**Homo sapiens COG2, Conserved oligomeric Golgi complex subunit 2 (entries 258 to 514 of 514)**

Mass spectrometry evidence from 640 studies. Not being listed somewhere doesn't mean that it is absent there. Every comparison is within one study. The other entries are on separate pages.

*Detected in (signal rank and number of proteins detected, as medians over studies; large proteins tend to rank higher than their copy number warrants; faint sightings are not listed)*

- Flp-In 293 cells | rank 3500 of 7700 (1 study)
- THP-1 macrophages | rank 3000 of 5500 (4 studies, 1200 to 3700)
- Panc 10.05 cells | rank 3000 of 5500 (1 study)
- HEK293T cells (Homo sapiens with Severe acute respiratory syndrome coronavirus 2) | rank 2900 of 5200 (1 study)
- iPSC-derived neurons | rank 3500 of 7500 (4 studies, 3200 to 4500)
- MelJuSo cells | rank 3300 of 6700 (1 study)
- astrocytes (Homo sapiens with Severe acute respiratory syndrome coronavirus 2) | rank 3000 of 5600 (1 study)
- leukemic stem/progenitor cells | rank 3600 of 7800 (1 study)
- exocrine pancreas | rank 3300 of 6700 (1 study)
- jejunal enterocytes | rank 3200 of 6200 (1 study)
- CD4+ CAR-T cells | rank 2900 of 5100 (1 study)
- KURAMOCHI cells | rank 2900 of 5100 (1 study)
- MAST109 cells | rank 3800 of 8700 (1 study)
- induced pluripotent stem cells | rank 3600 of 7800 (9 studies, middle half 2600 to 3900)
- coronary artery smooth muscle cells | rank 2500 of 3800 (1 study)
- MOLM-13 cells | rank 3100 of 5800 (3 studies, 2300 to 3700)
- neural stem cells | rank 3700 of 8400 (2 studies, 3500 to 3900)
- KCNR cells | rank 3800 of 8700 (1 study)
- differentiated neural progenitor cells | rank 3100 of 5900 (1 study)
- gastric cancer cell lines | rank 3500 of 7500 (1 study)
- medulloblastoma | rank 3600 of 7700 (2 studies, 3100 to 4100)
- A549 cells (Homo sapiens with Severe acute respiratory syndrome coronavirus 2) | rank 3200 of 6000 (2 studies, 2600 to 3800)
- HEK293T cells | rank 3300 of 6400 (26 studies, middle half 2700 to 3800)
- H441 cells | rank 3600 of 7700 (2 studies, 2700 to 4600)
- HUVEC | rank 3300 of 6500 (5 studies, 2500 to 4200)
- mobilized peripheral blood CD34+ cells | rank 3800 of 8300 (1 study)
- liver spheroids | rank 3200 of 5900 (1 study)
- peripheral blood mononuclear cells | rank 3200 of 6100 (4 studies, 3000 to 3600)
- colon | rank 2900 of 4800 (3 studies, 2600 to 3800)
- Jurkat cells | rank 3600 of 7500 (8 studies, middle half 3200 to 4400)
- A549-hACE2 cells | rank 3400 of 6700 (1 study)
- A549-hACE2 cells (Homo sapiens with Severe acute respiratory syndrome coronavirus 2) | rank 3400 of 6700 (1 study)
- SCC13 cells | rank 2700 of 4400 (1 study)
- A375 cells | rank 3200 of 6000 (12 studies, middle half 2500 to 3400)
- SKM-1 cells | rank 3200 of 6000 (1 study)
- MM.1S cells | rank 3300 of 6400 (6 studies, 1300 to 4400)
- heart left ventricle | rank 3400 of 6800 (2 studies, 3100 to 3800)
- hTERT RPE-1 cells | rank 3700 of 7800 (2 studies, 2100 to 5300)
- SD-1 cells | rank 3200 of 5700 (1 study)
- iPSC-derived cortical neurons | rank 2900 of 4600 (1 study)
- mature monocyte-derived dendritic cells (Homo sapiens with human herpesvirus 2) | rank 2600 of 3800 (1 study)
- GSC456 glioblastoma stem cells | rank 3500 of 7000 (1 study)
- OE33 cells | rank 2500 of 3700 (1 study)
- dermal lymphatic endothelial cells | rank 2900 of 4600 (1 study)
- synovial fibroblasts | rank 3300 of 6000 (1 study)
- midbrain organoids | rank 3300 of 6300 (1 study)
- SKOV3-IP1 cells | rank 3300 of 6300 (1 study)
- CA1 region of hippocampus | rank 3100 of 5300 (1 study)
- cerebral organoids | rank 3700 of 7500 (3 studies, 2800 to 3800)
- bile duct | rank 2900 of 4600 (1 study)
- OCI-AML2 cells | rank 3300 of 6100 (1 study)
- A549 cells (Homo sapiens with Human adenovirus C serotype 5) | rank 3200 of 5600 (1 study)
- THP-1 cells | rank 3300 of 6100 (8 studies, middle half 2900 to 3600)
- HMC3 cells | rank 3900 of 8200 (1 study)
- HAP1 cells | rank 3600 of 7200 (7 studies, 2800 to 5800)
- LM3 cells | rank 3100 of 5300 (1 study)
- THP-1 cells (Homo sapiens with Semliki Forest virus) | rank 3000 of 4900 (1 study)
- monocyte-derived macrophages | rank 3300 of 5900 (3 studies, 3000 to 4300)
- ovarian tumor | rank 3700 of 7300 (3 studies, 2400 to 5100)
- SK-OV-3 cells | rank 3000 of 4900 (2 studies, 2900 to 3100)
- trophectoderm-like cells | rank 4000 of 8600 (1 study)
- cultured adipocytes | rank 3300 of 6000 (1 study)
- HEK293 cells | rank 3700 of 7100 (24 studies, middle half 3200 to 4500)
- skin fibroblasts | rank 2800 of 4100 (3 studies, 1400 to 2800)
- Mast97 cells | rank 4100 of 8700 (1 study)
- prostate cancer cells | rank 4000 of 8400 (2 studies, 3500 to 4500)
- SW480 cells | rank 3800 of 7400 (6 studies, 2400 to 4700)
- KG-1 cells | rank 3400 of 6000 (1 study)
- N/TERT keratinocytes | rank 3000 of 4700 (1 study)
- U937 cells | rank 3300 of 5800 (5 studies, 2300 to 3600)
- U251 cells | rank 3600 of 6600 (2 studies, 2700 to 4400)
- HEL92.1.7 cells | rank 3400 of 5800 (1 study)
- cancer-associated fibroblasts | rank 3600 of 6700 (2 studies, 2900 to 4300)
- HLE-B3 cells | rank 3000 of 4600 (1 study)
- HPNE cells | rank 3100 of 4900 (1 study)
- anterior lens capsule | rank 3300 of 5500 (1 study)
- CaOV3 cells | rank 3100 of 5000 (1 study)
- iPSC-derived cardioids | rank 3000 of 4600 (1 study)
- lung adenocarcinoma cells | rank 3800 of 7100 (2 studies, 2900 to 4600)
- OECM-1 cells | rank 3600 of 6700 (1 study)
- U2OS cells | rank 3900 of 7600 (7 studies, 2900 to 4500)
- dentate gyrus | rank 3100 of 4900 (1 study)
- UM-UC-3 cells | rank 3200 of 5200 (1 study)
- induced neurons | rank 3900 of 7600 (3 studies, 3200 to 5400)
- A549 cells | rank 3800 of 7300 (17 studies, middle half 3400 to 4200)
- IGROV1 cells | rank 3200 of 5200 (1 study)
- esophagus | rank 3500 of 5900 (2 studies, 2900 to 4000)
- ES-2 cells | rank 3100 of 4800 (1 study)
- glioma stem cells | rank 4200 of 8500 (2 studies, 4000 to 4300)
- kidney | rank 3200 of 5200 (2 studies, 2400 to 4100)
- WaGa cells (Homo sapiens with Merkel cell polyomavirus) | rank 2900 of 4200 (1 study)
- jejunal enteroids | rank 3700 of 6700 (1 study)
- hepatic stellate cells | rank 3600 of 6400 (1 study)
- T-ALL cells | rank 3900 of 7500 (1 study)
- Hs 578T cells | rank 3400 of 5500 (1 study)
- U1 cells (Homo sapiens with Human immunodeficiency virus 1) | rank 3600 of 6400 (1 study)
- K562 cells | rank 3800 of 7100 (13 studies, middle half 3400 to 4400)
- NIH:OVCAR-3 cells | rank 3200 of 4900 (1 study)
- SIG-M5 cells | rank 3500 of 5800 (1 study)
- high-grade glioma | rank 3100 of 4600 (1 study)
- valve interstitial cells | rank 4000 of 7600 (1 study)
- embryoid bodies | rank 3100 of 4700 (1 study)
- medulloblastoma tumor | rank 4200 of 8300 (1 study)
- SW620 cells | rank 3800 of 6800 (3 studies, 3500 to 4700)
- RS4;11 cells | rank 3500 of 5800 (1 study)
- Kasumi-1 cells | rank 3500 of 5900 (1 study)
- SNU-387 cells | rank 3600 of 6300 (2 studies, 3300 to 4000)
- A1847 cells | rank 3000 of 4400 (1 study)
- liver metastasis | rank 3900 of 7000 (1 study)
- CD4+ T cells | rank 4100 of 7700 (2 studies, 2900 to 5200)
- LX-2 cells | rank 3900 of 7300 (2 studies, 3700 to 4100)
- cultured cancer cells | rank 4200 of 8300 (1 study)
- NCI-H292 cells | rank 3600 of 6000 (1 study)
- HCCLM3 cells | rank 3600 of 5800 (1 study)
- AMO-1 cells | rank 3400 of 5300 (1 study)
- MV4-11 cells | rank 3900 of 7000 (4 studies, 2900 to 5100)
- ME-1 cells | rank 3600 of 5800 (1 study)
- MEG-01 cells | rank 4000 of 7300 (2 studies, 3900 to 4100)
- colorectal adenoma | rank 3400 of 5200 (2 studies, 3300 to 3500)
- MFM223 and MDA-MB-231 cells | rank 3900 of 6900 (1 study)
- microglia | rank 4000 of 7200 (1 study)
- OCI-AML5 cells | rank 3600 of 5900 (1 study)
- iPSC-derived cardiac cells | rank 3900 of 6800 (1 study)
- AC16 cells | rank 3800 of 6500 (2 studies, 3500 to 4100)
- hCMEC/D3 cells | rank 3500 of 5500 (2 studies, 1800 to 5200)
- jejunal mucosa | rank 3800 of 6400 (1 study)
- liver sinusoidal endothelial cells | rank 4000 of 6800 (1 study)
- A2780 cells | rank 4100 of 7300 (3 studies, 3300 to 4700)
- RPMI-8226 cells | rank 3800 of 6200 (2 studies, 3400 to 4200)
- KG-1a cells | rank 3700 of 6000 (1 study)
- cardiac organoids | rank 3900 of 6600 (1 study)
- endothelial colony forming cells | rank 4400 of 8300 (1 study)
- T cells | rank 3500 of 5400 (1 study)
- gingival fibroblasts (Homo sapiens with Human alphaherpesvirus 1) | rank 3500 of 5200 (1 study)
- A375R cells | rank 3600 of 5600 (1 study)
- CD34+ hematopoietic stem/progenitor cells | rank 4000 of 7000 (1 study)
- Mono-Mac-6 cells | rank 3800 of 6000 (1 study)
- iPSC-derived cardiomyocytes | rank 3900 of 6400 (4 studies, 2400 to 4000)
- blastocyst | rank 3700 of 5800 (1 study)
- dermal fibroblasts | rank 3800 of 5900 (5 studies, 3300 to 4500)
- EOL-1 cells | rank 3800 of 5900 (1 study)
- MM6 cells | rank 3800 of 5900 (1 study)
- SK-N-BE(2) cells | rank 4100 of 6800 (2 studies, 4000 to 4100)
- iPSC-derived microglia | rank 4100 of 6700 (2 studies, 4000 to 4100)
- OV81.2 cells | rank 4200 of 7200 (1 study)
- SET-2 cells | rank 3800 of 5900 (1 study)
- iPSC-derived midbrain progenitor cells | rank 4100 of 6700 (1 study)
- tumor pericytes | rank 3800 of 5600 (1 study)
- left atrium | rank 3700 of 5300 (1 study)
- breast | rank 4100 of 6600 (2 studies, 3800 to 4400)
- OCI-AML3 cells | rank 3900 of 6000 (1 study)
- right atrium | rank 3700 of 5300 (1 study)
- UT-7 cells | rank 3900 of 5900 (1 study)
- MD55A3 cells | rank 4500 of 7700 (1 study)
- MIA PaCa-2 cells | rank 4200 of 6800 (5 studies, 2500 to 4700)
- HEK293 Flp-In cells | rank 4700 of 8400 (1 study)
- IMR-90 cells | rank 4400 of 7500 (1 study)
- T-REx-293 cells | rank 4300 of 7100 (2 studies, 3400 to 5200)
- iPSC-derived astrocytes | rank 4300 of 6900 (3 studies, 3300 to 4700)
- left ventricle | rank 4200 of 6700 (2 studies, 3900 to 4500)
- BJ-5ta cells | rank 4100 of 6400 (1 study)
- pluripotent stem cells | rank 3900 of 5600 (1 study)
- PANC-1 cells | rank 4400 of 7200 (4 studies, 2000 to 4900)
- VL-17A cells | rank 4100 of 6100 (1 study)
- metastatic pancreatic ductal adenocarcinoma tumor | rank 4400 of 7000 (1 study)
- brain | rank 4200 of 6300 (1 study)
- MOLT-4 cells | rank 4100 of 6100 (1 study)
- EGI-1 cells | rank 4000 of 5800 (1 study)
- HUVEC-CS cells | rank 4100 of 5900 (1 study)
- germinal vesicle oocytes | rank 4100 of 6000 (1 study)
- BE(2)-C cells | rank 4600 of 7400 (1 study)
- Ewing sarcoma cells | rank 4600 of 7300 (1 study)
- RCC4 cells | rank 4300 of 6300 (1 study)
- iPSC-derived midbrain dopaminergic neurons | rank 4500 of 6800 (2 studies, 4000 to 5000)
- LP-1 cells | rank 5000 of 8100 (1 study)
- hESC-derived organoids | rank 4900 of 7200 (1 study)
- OPM-2 cells | rank 5300 of 8100 (1 study)

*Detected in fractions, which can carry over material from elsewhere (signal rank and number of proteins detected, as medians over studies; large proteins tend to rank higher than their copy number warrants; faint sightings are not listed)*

- SHEP21N cells, membranes | rank 780 of 3200 (1 study)
- fibroblasts, cytosol (Homo sapiens with Murine respirovirus) | rank 1200 of 5900 (1 study)
- fibroblasts, organelles (Homo sapiens with Murine respirovirus) | rank 1300 of 6700 (1 study)
- fibroblasts, cytosol | rank 1300 of 6100 (1 study)
- fibroblasts, organelles | rank 1400 of 6700 (1 study)

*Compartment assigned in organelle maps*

- cytosol (UniProt gives Golgi) | U2OS cells, NCI-H1568 cells, A549 cells

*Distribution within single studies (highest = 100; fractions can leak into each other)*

- HCC1419 cells 100, MCF7 cells 86, T47D cells 82, HCC38 cells 69, down to MDA-MB-157 cells 51
- MDA-MB-453 cells 100, SUM185PE cells 80, HCC1937 cells 58, MDA-MB-468 cells 56, down to HCC2157 cells 43
- HL-60 cells 100, ML-2 cells 93, THP-1 cells 91, NB4 cells 76, down to UT-7 cells 37
- A375 cells 100, SK-MEL-3 cells 88, G-361 cells 68, RPMI-7951 cells 58, down to SH-4 cells 36
- TANOUE cells 100, MN-60 cells 76, ALL-PO cells 74, COG-LL-402h cells 70, down to SEM cells 35
- SK-N-AS cells 100, CAL-33 cells 72, HEK293T cells 62, Jurkat cells 44
- HCT116 cells 100, HEK293T cells 92, RPE1 cells 74, U2OS cells 56
- HepG2 cells 100, PLC/PRF/5 cells 92, SNU-387 cells 81, SNU-182 cells 69, down to HLF cells 24
- MCF7 cells 100, SK-MEL-147 cells 50, A431 cells 44, LPS141 cells 42, down to NCI-H1975 cells 21
- HPAC cells 100, AsPC-1 cells 97, PANC-1 cells 82, SW1990 cells 62, down to Panc 10.05 cells 42
- LNCaP cells 100, MCF7 cells 50, HepG2 cells 49, RKO cells 47, down to HEK293 cells 5
- HepG2 cells 100, PLC/PRF/5 cells 92, SNU-387 cells 80, SNU-182 cells 69, down to HLF cells 24
- fractions of neural stem cells: cytosol 100, whole 81, nucleus 24
- NOMO-1 cells 100, MOLM-16 cells 70, K562 cells 49
- fractions of MDA-MB-231 cells: small extracellular vesicles 100, blebbisomes 42, large extracellular vesicles 41, motile vesicles 38

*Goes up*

- adrenocortical tumour vs normal adrenal tissue — adrenal gland tissue from children — 1.6-fold (n=32)
- EBV infection (14 days) vs uninfected — primary B cells isolated from human peripheral blood and cultured — 1.3-fold (n=3)
- EBV infection (28 days) vs uninfected — primary B cells isolated from human peripheral blood and cultured — 1.3-fold (n=3)
- triple-negative breast tumor vs matched adjacent non-tumor tissue — surgically resected breast tissue from patients with triple-negative breast cancer — 2.1-fold (n=9)
- MG132 vs untreated, in wild type — mitochondria isolated from human HEK293 cells — 3.6-fold (n=3)
- Torin2 (24 h) vs DMSO — human HMC3 microglial cells — 1.5-fold (n=3)
- PSTK knockout vs wild type — human HT-1080 cells — 2.3-fold (n=5)
- PSTK knockout vs wild type, both treated with BSO — human HT-1080 cells — 3.1-fold (n=5)
- induced hepatocytes vs iPSCs, both control — induced hepatocytes differentiated from human iPSCs in culture vs human induced pluripotent stem cells — 1.6-fold (n=5)
- day 60 vs day 5 of maturation, cTnC D65A mutant — human iPSC-derived cardiomyocytes — 2.4-fold (n=3)
- day 17 of differentiation vs day 0 — human induced pluripotent stem cells differentiated into keratinocytes in culture — 1.6-fold (n=5)
- day 7 of differentiation vs day 0 iPSCs — human Ff-I01 iPSCs differentiated into hepatocyte-like cells in 2D culture — 1.5-fold (n=3)
- day 9 of differentiation vs day 0 iPSCs — human Ff-I01 iPSCs differentiated into hepatocyte-like cells in 2D culture — 1.3-fold (n=3)
- day 11 of differentiation vs day 0 iPSCs — human Ff-I01 iPSCs differentiated into hepatocyte-like cells in 2D culture — 1.8-fold (n=3)
- day 13 of differentiation vs day 0 iPSCs — human Ff-I01 iPSCs differentiated into hepatocyte-like cells in 2D culture — 2.6-fold (n=3); this study has 2 more such comparisons
- differentiation day 3 (72 h) vs proliferating myoblasts (day -1) — immortalized human KM155C25 skeletal muscle satellite cells — 1.4-fold (n=3)
- differentiation day 4 (96 h) vs proliferating myoblasts (day -1) — immortalized human KM155C25 skeletal muscle satellite cells — 1.5-fold (n=3)
- hepatocellular carcinoma tumor vs adjacent non-tumor tissue — liver tissue from patients with hepatocellular carcinoma — 2.7-fold (n=124)
- lymphocyte-rich hepatocellular carcinoma vs adjacent normal tissue — formalin-fixed paraffin-embedded liver tissue from patients with hepatocellular carcinoma — 1.7-fold (n=13)
- LNCaP prostate cancer cells vs benign RWPE-1 cells, both in MEM — human LNCaP prostate cancer cells vs human RWPE-1 benign prostate epithelial cells — 1.8-fold (n=3)
- 10 nM R1881 vs ethanol vehicle — human LNCaP cells grown in charcoal-stripped serum medium — 1.6-fold (n=3)
- TGF-β1 (10 days) vs untreated — human MCF10A cells — 1.6-fold (n=2)
- hypoxia (1% O2) vs normoxia — mitochondria isolated from human MCF-7 cells — 2.9-fold
- wild-type CXCR4 overexpression vs control — human MDA-MB-231 breast cancer cells — 1.7-fold (n=3)
- interleukin-4 (M2a polarisation) vs M-CSF-only control — surface proteins of human monocyte-derived macrophages differentiated in culture from CD14+ blood monocytes — 2.7-fold (n=2)
- radioresistant OE33R vs parental radiosensitive OE33P — human OE33 oesophageal adenocarcinoma cells — 1.5-fold (n=4)
- JWJ-01-306 (5 days) vs DMSO — human pancreatic ductal adenocarcinoma cells — 1.9-fold (n=3)
- sotorasib plus JWJ-01-306 vs sotorasib alone (5 days) — human pancreatic ductal adenocarcinoma cells — 1.7-fold (n=3)
- day 59 duct-like organoids vs day 13 pancreatic progenitors — pancreatic cells differentiated in vitro from human embryonic stem cell line HUES8 — 1.6-fold (n=3)
- 10 µM TBBPA vs DMSO (8 days) — in vitro differentiated human SGBS adipocytes — 1.9-fold (n=4)
- 10 µM TCBPA vs DMSO (8 days) — in vitro differentiated human SGBS adipocytes — 1.6-fold (n=4)
- retinoic acid (7 days) vs vehicle — human SH-SY5Y neuroblastoma cells — quantified only in RA 7 d (n=3)
- etoposide-resistant WERI-ETOR vs parental WERI-RB1 — human WERI-RB1 retinoblastoma cells — 2-fold (n=5)

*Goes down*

- STIL vs FOXJ1-negative epithelium — laser-microdissected epithelial cells from human fallopian tube lesions and high-grade serous carcinoma — 1.6-fold (n=8)
- 500 nM decitabine vs untreated — human SKOV3-IP1 ovarian cancer cells — 1.5-fold (n=3)
- MZ1-resistant vs parental — human SUM159 breast cancer cells — 1.6-fold (n=4)

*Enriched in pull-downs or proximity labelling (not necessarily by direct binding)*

- FLAG-AK2 pull-down vs empty vector pull-down, both SDA crosslinked in cells — anti-FLAG pull-downs from human 293 cells transfected with FLAG-AK2 vs anti-FLAG pull-downs from human 293 cells transfected with empty vector — 2.1-fold (n=3)
- HA-SARS-CoV-2 NSP6 pull-down vs control pull-down — anti-HA pull-downs from human A549 cells expressing HA-tagged viral proteins — quantified only in SARS2 NSP6 (n=4)
- p62 pull-down vs IgG control, untreated cells — anti-p62 immunoprecipitates from human A549 cells vs IgG control immunoprecipitates from human A549 cells — 6.9-fold (n=4)
- wild-type Sec61b pull-down vs control pull-down — Sec61b pull-downs from human HEK293 cells — quantified only in Sec61b WT (n=2)
- wild-type Sec61b pull-down with ER stress-inducing drug vs control pull-down — Sec61b pull-downs from human HEK293 cells — quantified only in Sec61b WT + drug (n=2)
- Kir2.1 Δ314-315 mutant BioID vs transmembrane control BioID — BirA*-FLAG bait BioID streptavidin pull-downs from human Flp-In T-REx 293 cells — quantified only in Kir2.1 mutant (n=3)
- APEX2-ULK1 vs APEX2 alone, both with non-targeting siRNA — APEX2 proximity-labelling streptavidin pull-downs from human HEK293 Flp-In T-REx cells — quantified only in APEX2-ULK1, control siRNA (n=3)
- HSP27 immunoprecipitation vs beads-only control — anti-HSP27 immunoprecipitations from human LNCaP prostate cancer cells — quantified only in HSP27 IP (n=3)
- Flag-UBL3 pull-down vs Flag empty vector — anti-FLAG pull-downs from human MDA-MB-231 cells — quantified only in Flag-UBL3 (n=3)
- Flag-UBL3 pull-down vs Flag-UBL3 C113/114A mutant pull-down — anti-FLAG pull-downs from human MDA-MB-231 cells — quantified only in Flag-UBL3 (n=3)
- APEX2-ULK1 wild type vs APEX2 alone, both tethered to mitochondria — APEX2 proximity-labelling streptavidin pull-downs from human U2OS Flp-In T-REx cells expressing mitochondria-anchored FRB-FIS1 — quantified only in ULK1 wild-type (n=3)

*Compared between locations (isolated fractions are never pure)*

- primary adipocytes vs stromal vascular fraction — Homo sapiens — 2-fold higher (n=7)
- microsomes vs cell lysate — human HEK293T cells expressing cleavable epitope-tagged REEP5 — 1.3-fold lower (n=3)
- hepatic stellate cells vs hepatocytes — Homo sapiens — 5-fold higher (n=3)
- HepG2 cells vs PH5CH hepatocytes — Homo sapiens — 2.7-fold higher (n=3)
- HT-29 cells vs iPSCs — Homo sapiens — 1.6-fold higher (n=3)
- KURAMOCHI vs OVSAHO cells — Homo sapiens — 2-fold higher (n=6)
- MoVes vs small EVs — extracellular vesicles from human MDA-MB-231 breast cancer cells — 2.6-fold lower (n=3)
- nucleus vs whole cell input — human neural stem cells — 3.3-fold lower (n=4)
- nucleus vs cytosol — human neural stem cells — 4.2-fold lower (n=4)
- fibroblast-like synoviocytes vs mesenchymal stromal cells — Homo sapiens — 1.7-fold lower (n=5)

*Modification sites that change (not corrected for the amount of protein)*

- S467 phosphorylation (Q14746): 10% serum (10 min) vs untreated — human MIA PaCa-2 cells — 4.2-fold lower (n=4)
- S470 phosphorylation (Q14746): 10% serum (10 min) vs untreated — human DLD-1 cells — 8.9-fold lower (n=4)